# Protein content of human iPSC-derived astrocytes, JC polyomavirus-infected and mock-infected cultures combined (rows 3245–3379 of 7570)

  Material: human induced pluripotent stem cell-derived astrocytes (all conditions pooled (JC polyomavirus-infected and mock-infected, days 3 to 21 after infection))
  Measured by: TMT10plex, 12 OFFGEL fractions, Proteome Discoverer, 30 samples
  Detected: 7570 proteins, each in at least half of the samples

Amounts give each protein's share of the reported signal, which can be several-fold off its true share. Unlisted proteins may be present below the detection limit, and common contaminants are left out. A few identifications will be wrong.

{"rank": 3245, "gene": "PLCB1", "name": "1-phosphatidylinositol 4,5-bisphosphate phosphodiesterase beta-1", "abundance (ppm)": 30}
{"rank": 3246, "gene": "MRPL45", "name": "39S ribosomal protein L45, mitochondrial", "abundance (ppm)": 30}
{"rank": 3247, "gene": "EVI5", "name": "Ecotropic viral integration site 5 protein homolog", "abundance (ppm)": 30}
{"rank": 3248, "gene": "WDR11", "name": "WD repeat-containing protein 11", "abundance (ppm)": 30}
{"rank": 3249, "gene": "MTSS2", "name": "Protein MTSS 2", "abundance (ppm)": 30}
{"rank": 3250, "gene": "EIF2B4", "name": "Translation initiation factor eIF2B subunit delta", "abundance (ppm)": 30}
{"rank": 3251, "gene": "HLTF", "name": "Helicase-like transcription factor", "abundance (ppm)": 30}
{"rank": 3252, "gene": "PTGR2", "name": "Prostaglandin reductase 2", "abundance (ppm)": 30}
{"rank": 3253, "gene": "FYCO1", "name": "FYVE and coiled-coil domain-containing protein 1", "abundance (ppm)": 30}
{"rank": 3254, "gene": "LMOD1", "name": "Leiomodin-1", "abundance (ppm)": 30}
{"rank": 3255, "gene": "MAP3K7", "name": "Mitogen-activated protein kinase kinase kinase 7", "abundance (ppm)": 30}
{"rank": 3256, "gene": "NNMT", "name": "Nicotinamide N-methyltransferase", "abundance (ppm)": 30}
{"rank": 3257, "gene": "TIMP2", "name": "Metalloproteinase inhibitor 2", "abundance (ppm)": 30}
{"rank": 3258, "gene": "NAXD", "name": "ATP-dependent (S)-NAD(P)H-hydrate dehydratase", "abundance (ppm)": 30}
{"rank": 3259, "gene": "TMEM97", "name": "Sigma intracellular receptor 2", "abundance (ppm)": 30}
{"rank": 3260, "gene": "SBF2", "name": "Myotubularin-related protein 13", "abundance (ppm)": 30}
{"rank": 3261, "gene": "REPS1", "name": "RalBP1-associated Eps domain-containing protein 1", "abundance (ppm)": 30}
{"rank": 3262, "gene": "CCDC167", "name": "Coiled-coil domain-containing protein 167", "abundance (ppm)": 30}
{"rank": 3263, "gene": "SYNRG", "name": "Synergin gamma", "abundance (ppm)": 30}
{"rank": 3264, "gene": "KIF1A", "name": "Kinesin-like protein KIF1A", "abundance (ppm)": 30}
{"rank": 3265, "gene": "SV2A", "name": "Synaptic vesicle glycoprotein 2A", "abundance (ppm)": 30}
{"rank": 3266, "gene": "NME7", "name": "Nucleoside diphosphate kinase homolog 7", "abundance (ppm)": 30}
{"rank": 3267, "gene": "CSPG4", "name": "Chondroitin sulfate proteoglycan 4", "abundance (ppm)": 30}
{"rank": 3268, "gene": "AGO2", "name": "Protein argonaute-2", "abundance (ppm)": 30}
{"rank": 3269, "gene": "MTPAP", "name": "Poly(A) RNA polymerase, mitochondrial", "abundance (ppm)": 30}
{"rank": 3270, "gene": "CRB2", "name": "Protein crumbs homolog 2", "abundance (ppm)": 30}
{"rank": 3271, "gene": "ZC3H13", "name": "Zinc finger CCCH domain-containing protein 13", "abundance (ppm)": 30}
{"rank": 3272, "gene": "BRAT1", "name": "Integrator complex assembly factor BRAT1", "abundance (ppm)": 30}
{"rank": 3273, "gene": "MRPL44", "name": "Large ribosomal subunit protein mL44", "abundance (ppm)": 30}
{"rank": 3274, "gene": "BLOC1S1", "name": "Biogenesis of lysosome-related organelles complex 1 subunit 1", "abundance (ppm)": 29}
{"rank": 3275, "gene": "NT5DC1", "name": "5'-nucleotidase domain-containing protein 1", "abundance (ppm)": 29}
{"rank": 3276, "gene": "RHOT2", "name": "Mitochondrial Rho GTPase 2", "abundance (ppm)": 29}
{"rank": 3277, "gene": "SETX", "name": "Probable helicase senataxin", "abundance (ppm)": 29}
{"rank": 3278, "gene": "CSNK2B", "name": "Casein kinase II subunit beta", "abundance (ppm)": 29}
{"rank": 3279, "gene": "TRMT5", "name": "tRNA (guanine(37)-N(1))-methyltransferase", "abundance (ppm)": 29}
{"rank": 3280, "gene": "PAK1IP1", "name": "p21-activated protein kinase-interacting protein 1", "abundance (ppm)": 29}
{"rank": 3281, "gene": "NECAP1", "name": "Adaptin ear-binding coat-associated protein 1", "abundance (ppm)": 29}
{"rank": 3282, "gene": "ANO10", "name": "Anoctamin-10", "abundance (ppm)": 29}
{"rank": 3283, "gene": "PRPS2", "name": "Ribose-phosphate pyrophosphokinase 2", "abundance (ppm)": 29}
{"rank": 3284, "gene": "PRAF2", "name": "PRA1 family protein 2", "abundance (ppm)": 29}
{"rank": 3285, "gene": "MTMR1", "name": "Phosphatidylinositol-3,5-bisphosphate 3-phosphatase", "abundance (ppm)": 29}
{"rank": 3286, "gene": "STAT5B", "name": "Signal transducer and activator of transcription 5B", "abundance (ppm)": 29}
{"rank": 3287, "gene": "BABAM1", "name": "BRISC and BRCA1-A complex member 1", "abundance (ppm)": 29}
{"rank": 3288, "gene": "ZC3H11A", "name": "Zinc finger CCCH domain-containing protein 11A", "abundance (ppm)": 29}
{"rank": 3289, "gene": "FER", "name": "Tyrosine-protein kinase Fer", "abundance (ppm)": 29}
{"rank": 3290, "gene": "DHRS7B", "name": "Dehydrogenase/reductase SDR family member 7B", "abundance (ppm)": 29}
{"rank": 3291, "gene": "DCAKD", "name": "Dephospho-CoA kinase domain-containing protein", "abundance (ppm)": 29}
{"rank": 3292, "gene": "RBPJ", "name": "Recombining binding protein suppressor of hairless", "abundance (ppm)": 29}
{"rank": 3293, "gene": "LSM1", "name": "U6 snRNA-associated Sm-like protein LSm1", "abundance (ppm)": 29}
{"rank": 3294, "gene": "MPHOSPH10", "name": "U3 small nucleolar ribonucleoprotein protein MPP10", "abundance (ppm)": 29}
{"rank": 3295, "gene": "DDRGK1", "name": "DDRGK domain-containing protein 1", "abundance (ppm)": 29}
{"rank": 3296, "gene": "C1orf226", "name": "Uncharacterized protein C1orf226", "abundance (ppm)": 29}
{"rank": 3297, "gene": "MTMR9", "name": "Myotubularin-related protein 9", "abundance (ppm)": 29}
{"rank": 3298, "gene": "MTMR6", "name": "Phosphatidylinositol-3,5-bisphosphate 3-phosphatase MTMR6", "abundance (ppm)": 29}
{"rank": 3299, "gene": "SYNPO", "name": "Synaptopodin", "abundance (ppm)": 29}
{"rank": 3300, "gene": "APAF1", "name": "Apoptotic protease-activating factor 1", "abundance (ppm)": 29}
{"rank": 3301, "gene": "RIOK3", "name": "Serine/threonine-protein kinase RIO3", "abundance (ppm)": 29}
{"rank": 3302, "gene": "MED1", "name": "Mediator of RNA polymerase II transcription subunit 1", "abundance (ppm)": 29}
{"rank": 3303, "gene": "NDUFS5", "name": "NADH dehydrogenase [ubiquinone] iron-sulfur protein 5", "abundance (ppm)": 29}
{"rank": 3304, "gene": "PPP1R8", "name": "Nuclear inhibitor of protein phosphatase 1", "abundance (ppm)": 29}
{"rank": 3305, "gene": "ZNRD2", "name": "Protein ZNRD2", "abundance (ppm)": 29}
{"rank": 3306, "gene": "APOOL", "name": "MICOS complex subunit MIC27", "abundance (ppm)": 29}
{"rank": 3307, "gene": "RANBP9", "name": "Ran-binding protein 9", "abundance (ppm)": 29}
{"rank": 3308, "gene": "PIGK", "name": "GPI-anchor transamidase", "abundance (ppm)": 29}
{"rank": 3309, "gene": "PTPN9", "name": "Tyrosine-protein phosphatase non-receptor type 9", "abundance (ppm)": 29}
{"rank": 3310, "gene": "NUBP1", "name": "Cytosolic Fe-S cluster assembly factor NUBP1", "abundance (ppm)": 29}
{"rank": 3311, "gene": "PGAP1", "name": "GPI inositol-deacylase", "abundance (ppm)": 29}
{"rank": 3312, "gene": "ITPK1", "name": "Inositol-tetrakisphosphate 1-kinase", "abundance (ppm)": 29}
{"rank": 3313, "gene": "BRCC3", "name": "Lys-63-specific deubiquitinase BRCC36", "abundance (ppm)": 29}
{"rank": 3314, "gene": "ETHE1", "name": "Persulfide dioxygenase ETHE1, mitochondrial", "abundance (ppm)": 29}
{"rank": 3315, "gene": "SLPI", "name": "Antileukoproteinase", "abundance (ppm)": 29}
{"rank": 3316, "gene": "PPM1B", "name": "Protein phosphatase 1B", "abundance (ppm)": 29}
{"rank": 3317, "gene": "SERPINB1", "name": "Leukocyte elastase inhibitor", "abundance (ppm)": 29}
{"rank": 3318, "gene": "SEMA3A", "name": "Semaphorin-3A", "abundance (ppm)": 29}
{"rank": 3319, "gene": "PHF3", "name": "PHD finger protein 3", "abundance (ppm)": 29}
{"rank": 3320, "gene": "SRPK2", "name": "SRSF protein kinase 2", "abundance (ppm)": 29}
{"rank": 3321, "gene": "EARS2", "name": "Nondiscriminating glutamyl-tRNA synthetase EARS2, mitochondrial", "abundance (ppm)": 29}
{"rank": 3322, "gene": "SCAF4", "name": "SR-related and CTD-associated factor 4", "abundance (ppm)": 29}
{"rank": 3323, "gene": "NDUFB8", "name": "NADH dehydrogenase [ubiquinone] 1 beta subcomplex subunit 8, mitochondrial", "abundance (ppm)": 29}
{"rank": 3324, "gene": "ARMC10", "name": "Armadillo repeat-containing protein 10", "abundance (ppm)": 29}
{"rank": 3325, "gene": "OLFML2A", "name": "Olfactomedin-like protein 2A", "abundance (ppm)": 29}
{"rank": 3326, "gene": "RABEP2", "name": "Rab GTPase-binding effector protein 2", "abundance (ppm)": 29}
{"rank": 3327, "gene": "CRNN", "name": "Cornulin", "abundance (ppm)": 29}
{"rank": 3328, "gene": "PLXDC2", "name": "Plexin domain-containing protein 2", "abundance (ppm)": 29}
{"rank": 3329, "gene": "MTTP", "name": "Microsomal triglyceride transfer protein large subunit", "abundance (ppm)": 29}
{"rank": 3330, "gene": "DNAAF10", "name": "Dynein axonemal assembly factor 10", "abundance (ppm)": 29}
{"rank": 3331, "gene": "GOSR1", "name": "Golgi SNAP receptor complex member 1", "abundance (ppm)": 29}
{"rank": 3332, "gene": "MAVS", "name": "Mitochondrial antiviral-signaling protein", "abundance (ppm)": 29}
{"rank": 3333, "gene": "MFN2", "name": "Mitofusin-2", "abundance (ppm)": 29}
{"rank": 3334, "gene": "ZFYVE1", "name": "Zinc finger FYVE domain-containing protein 1", "abundance (ppm)": 28}
{"rank": 3335, "gene": "CFDP1", "name": "Craniofacial development protein 1", "abundance (ppm)": 28}
{"rank": 3336, "gene": "ARHGEF40", "name": "Rho guanine nucleotide exchange factor 40", "abundance (ppm)": 28}
{"rank": 3337, "gene": "CAPS", "name": "Calcyphosin", "abundance (ppm)": 28}
{"rank": 3338, "gene": "FRMD8", "name": "FERM domain-containing protein 8", "abundance (ppm)": 28}
{"rank": 3339, "gene": "ACAD8", "name": "Isobutyryl-CoA dehydrogenase, mitochondrial", "abundance (ppm)": 28}
{"rank": 3340, "gene": "STX4", "name": "Syntaxin-4", "abundance (ppm)": 28}
{"rank": 3341, "gene": "SREK1", "name": "Splicing regulatory glutamine/lysine-rich protein 1", "abundance (ppm)": 28}
{"rank": 3342, "gene": "MRPL17", "name": "Large ribosomal subunit protein bL17m", "abundance (ppm)": 28}
{"rank": 3343, "gene": "ALDH5A1", "name": "Succinate-semialdehyde dehydrogenase, mitochondrial", "abundance (ppm)": 28}
{"rank": 3344, "gene": "H6PD", "name": "GDH/6PGL endoplasmic bifunctional protein", "abundance (ppm)": 28}
{"rank": 3345, "gene": "FBN2", "name": "Fibrillin-2", "abundance (ppm)": 28}
{"rank": 3346, "gene": "MCCC1", "name": "Methylcrotonoyl-CoA carboxylase subunit alpha, mitochondrial", "abundance (ppm)": 28}
{"rank": 3347, "gene": "SHOC2", "name": "Leucine-rich repeat protein SHOC-2", "abundance (ppm)": 28}
{"rank": 3348, "gene": "MRPS27", "name": "Small ribosomal subunit protein mS27", "abundance (ppm)": 28}
{"rank": 3349, "gene": "ASCC2", "name": "Activating signal cointegrator 1 complex subunit 2", "abundance (ppm)": 28}
{"rank": 3350, "gene": "CHD8", "name": "Chromodomain-helicase-DNA-binding protein 8", "abundance (ppm)": 28}
{"rank": 3351, "gene": "TASOR", "name": "Protein TASOR", "abundance (ppm)": 28}
{"rank": 3352, "gene": "PHF2", "name": "Lysine-specific demethylase PHF2", "abundance (ppm)": 28}
{"rank": 3353, "gene": "IDH3G", "name": "Isocitrate dehydrogenase [NAD] subunit gamma, mitochondrial", "abundance (ppm)": 28}
{"rank": 3354, "gene": "SOGA3", "name": "Protein SOGA3", "abundance (ppm)": 28}
{"rank": 3355, "gene": "UNC13B", "name": "Protein unc-13 homolog B", "abundance (ppm)": 28}
{"rank": 3356, "gene": "ISCU", "name": "Iron-sulfur cluster assembly enzyme ISCU", "abundance (ppm)": 28}
{"rank": 3357, "gene": "CNOT2", "name": "CCR4-NOT transcription complex subunit 2", "abundance (ppm)": 28}
{"rank": 3358, "gene": "SLC4A1AP", "name": "Kanadaptin", "abundance (ppm)": 28}
{"rank": 3359, "gene": "C1QL1", "name": "C1q-related factor", "abundance (ppm)": 28}
{"rank": 3360, "gene": "PLXNB1", "name": "Plexin-B1", "abundance (ppm)": 28}
{"rank": 3361, "gene": "FMR1", "name": "Fragile X messenger ribonucleoprotein 1", "abundance (ppm)": 28}
{"rank": 3362, "gene": "YAP1", "name": "Transcriptional coactivator YAP1", "abundance (ppm)": 28}
{"rank": 3363, "gene": "WDR35", "name": "WD repeat-containing protein 35", "abundance (ppm)": 28}
{"rank": 3364, "gene": "UBR5", "name": "E3 ubiquitin-protein ligase UBR5", "abundance (ppm)": 28}
{"rank": 3365, "gene": "PSTPIP2", "name": "Proline-serine-threonine phosphatase-interacting protein 2", "abundance (ppm)": 28}
{"rank": 3366, "gene": "IL1RAP", "name": "Interleukin-1 receptor accessory protein", "abundance (ppm)": 28}
{"rank": 3367, "gene": "NDUFB9", "name": "NADH dehydrogenase [ubiquinone] 1 beta subcomplex subunit 9", "abundance (ppm)": 28}
{"rank": 3368, "gene": "SEPTIN3", "name": "Neuronal-specific septin-3", "abundance (ppm)": 28}
{"rank": 3369, "gene": "NUDT15", "name": "Nucleotide triphosphate diphosphatase NUDT15", "abundance (ppm)": 28}
{"rank": 3370, "gene": "TFIP11", "name": "Tuftelin-interacting protein 11", "abundance (ppm)": 28}
{"rank": 3371, "gene": "CDCP1", "name": "CUB domain-containing protein 1", "abundance (ppm)": 28}
{"rank": 3372, "gene": "ARMCX2", "name": "Armadillo repeat-containing X-linked protein 2", "abundance (ppm)": 28}
{"rank": 3373, "gene": "TMED1", "name": "Transmembrane emp24 domain-containing protein 1", "abundance (ppm)": 28}
{"rank": 3374, "gene": "ARAP1", "name": "Arf-GAP with Rho-GAP domain, ANK repeat and PH domain-containing protein 1", "abundance (ppm)": 28}
{"rank": 3375, "gene": "SYNC", "name": "Syncoilin", "abundance (ppm)": 28}
{"rank": 3376, "gene": "ATF2", "name": "Cyclic AMP-dependent transcription factor ATF-2", "abundance (ppm)": 28}
{"rank": 3377, "gene": "COL2A1", "name": "Collagen alpha-1(II) chain", "abundance (ppm)": 28}
{"rank": 3378, "gene": "COX7C", "name": "Cytochrome c oxidase subunit 7C, mitochondrial", "abundance (ppm)": 28}
{"rank": 3379, "gene": "AGA", "name": "N(4)-(beta-N-acetylglucosaminyl)-L-asparaginase", "abundance (ppm)": 27}